## N-Palmitoyl taurine

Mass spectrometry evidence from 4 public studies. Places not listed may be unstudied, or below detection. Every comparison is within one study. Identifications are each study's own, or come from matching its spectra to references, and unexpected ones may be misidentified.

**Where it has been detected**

blood plasma (Homo sapiens); 2 studies
blood serum (Mus musculus); 2 studies
blood (Homo sapiens); 1 study
extensor digitorum longus muscle (Mus musculus); 1 study
soleus muscle (Mus musculus); 1 study